FANCB (Fanconi anemia group B protein), Homo sapiens [Q8NB91]

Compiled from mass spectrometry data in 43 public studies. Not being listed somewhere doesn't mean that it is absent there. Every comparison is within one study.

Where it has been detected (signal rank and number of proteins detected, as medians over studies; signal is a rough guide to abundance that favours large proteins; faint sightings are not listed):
- K562 cells [#3300 of 7700 (3 studies, 2400 to 4400)]
- KBM-7 cells [#3500 of 7500 (1 study)]
- HEK293T cells [#4500 of 8300 (4 studies, 3300 to 7000)]
- HMC3 cells [#4500 of 8200 (1 study)]
- K029A cells [#4100 of 6600 (1 study)]
- A549 cells (Homo sapiens with Influenza A virus) [#5100 of 8600 (1 study)]
- SW620 cells [#4800 of 7300 (2 studies, 4500 to 5200)]
- lymphoma cell lines [#5500 of 9100 (1 study)]
- HEK293 cells [#5800 of 9800 (2 studies, 5500 to 6000)]
- A375 cells [#5600 of 9000 (1 study)]
- SW480 cells [#5300 of 7900 (3 studies, 4600 to 5300)]
- MD55A3 cells [#5300 of 7700 (1 study)]
- SH-SY5Y cells [#5900 of 9500 (2 studies, 5300 to 6500)]
- MIA PaCa-2 cells [#5600 of 8600 (1 study)]
- PANC-1 cells [#5900 of 8600 (1 study)]
- PC-3 cells [#6000 of 9000 (1 study)]
- HCT116 cells [#6100 of 9000 (1 study)]
- D283 Med cells [#6300 of 9600 (1 study)]
- Huh7 cells [#7000 of 10000 (2 studies, 6600 to 7400)]
- LS180 cells [#7300 of 11000 (1 study)]

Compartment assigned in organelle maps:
- nucleosol [HCC827 cells]
- high-density nucleosol, including ribosome [MCF7 cells, U251 cells]
- cytosol (UniProt gives nucleus) [HEK293 cells]

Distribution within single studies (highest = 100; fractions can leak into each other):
- SUM149PT cells 100, MDA-MB-157 cells 85, MCF7 cells 70, CAL-51 cells 58, down to HCC1419 cells 37

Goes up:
- embryoid body differentiation vs undifferentiated stem cells [embryoid bodies differentiated from human HS980 embryonic stem cells vs human HS980 embryonic stem cells]: 1.3× (n=3)
- CC-885 (1 µM, 24 h) vs DMSO [human HEK293 cells]: 1.3× (n=3)
- day 1 vs day 0 of neuronal differentiation [H9 human embryonic stem cells differentiating into induced neurons by NGN2 induction]: 2.2× (n=2)
- day 2 vs day 0 of neuronal differentiation [H9 human embryonic stem cells differentiating into induced neurons by NGN2 induction]: 2.3× (n=2)
- day 4 vs day 0 of neuronal differentiation [H9 human embryonic stem cells differentiating into induced neurons by NGN2 induction]: 2.1× (n=2)
- day 6 vs day 0 of neuronal differentiation [H9 human embryonic stem cells differentiating into induced neurons by NGN2 induction]: 2.1× (n=2); this study has 2 more such comparisons
- chronic BRAF-inhibitor resistant vs parental, both DMSO-treated [human K029A melanoma cells]: 1.3× (n=3)
- pitavastatin plus GGPP vs pitavastatin alone, in BRAF-inhibitor resistant cells [human K029A melanoma cells]: 1.4× (n=3)
- squamous cell carcinoma vs adenocarcinoma [early-stage non-small cell lung cancer tumours]: 1.6× (n=32)
- large cell carcinoma vs adenocarcinoma [early-stage non-small cell lung cancer tumours]: 1.6× (n=22)
- large cell neuroendocrine carcinoma vs adenocarcinoma [early-stage non-small cell lung cancer tumours]: 2.7× (n=10)
- hydroxychloroquine vs water control [human MIA PaCa-2 pancreatic cancer cells]: quantified only in HCQ (n=3)

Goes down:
- covalent PIN1 inhibitor CL41 vs DMSO [cultured human cells]: 1.4× (n=2)
- replicative senescent vs proliferative [NP-40-insoluble fraction of human IMR90 lung fibroblasts]: 1.8× (n=4)
- replicative senescent vs proliferative, both ATP-supplemented [NP-40-insoluble fraction of human IMR90 lung fibroblasts]: 1.8× (n=4)
- replicative senescent vs proliferative [total lysate of human IMR90 lung fibroblasts]: quantified only in Proliferative (n=4)
- Inflachromene (5 days) vs untreated [proliferative early-passage human IMR90 lung fibroblasts]: quantified only in untreated (n=3)
- DMAG-17 (3 days) vs untreated [proliferative early-passage human IMR90 lung fibroblasts]: quantified only in untreated (n=3)
- serum starvation (0.01% FBS, 1 day) vs complete medium [proliferative early-passage human IMR90 lung fibroblasts]: quantified only in untreated (n=3)
- Ngn2-induced neurons (18 days) vs hiPSCs [human hiPSC-derived Ngn2-induced neurons vs human hiPSCs]: 43× (n=2)
- pitavastatin (24 h) vs DMSO, in BRAF-inhibitor resistant cells [human K029A melanoma cells]: 1.4× (n=3)
- compound T (48 h) vs DMSO [human LNCaP cells]: 1.6× (n=3)
- doxycycline-induced CDS2 knockout vs DMSO vehicle [human OMM2.5 uveal melanoma cells expressing Cas9 with a doxycycline-inducible CDS2 sgRNA]: 1.7× (n=3)
- RMC-7977 (168 h) vs DMSO [human PANC-1 pancreatic cancer cells]: 1.9× (n=3)
- differentiation for 10 days vs undifferentiated, wild type [human SH-SY5Y neuroblastoma cells]: quantified only in WT undifferentiated (n=3)

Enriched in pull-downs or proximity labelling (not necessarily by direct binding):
- FLAG-USP19 pull-down vs FLAG-MXRA8 pull-down [anti-FLAG pull-downs from human HEK293T cells]: 2.6× (n=4)

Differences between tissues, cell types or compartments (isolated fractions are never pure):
- nucleus vs cytosol [human neural stem cells]: 1.6× lower (n=4)

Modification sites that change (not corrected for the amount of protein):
- T555 phosphorylation (Q8NB91): MRTX1257 (24 h) vs DMSO [human NCI-H358 lung cancer cells]: 1.5× lower (n=4)
- T555 phosphorylation (Q8NB91): vvDD-IL2 vaccinia virus infection vs mock [human PANC-1 pancreatic carcinoma cells]: 1.6× lower (n=4)
- T555 phosphorylation (Q8NB91): DYRK1A(WT)-SFB overexpression vs parental [human RPE-1 retinal pigment epithelial cells]: 3.3× lower (n=4)
- T555 phosphorylation (Q8NB91): kinase-dead DYRK1A(K188R)-SFB vs wild-type DYRK1A-SFB overexpression [human RPE-1 retinal pigment epithelial cells]: 3.3× higher (n=4)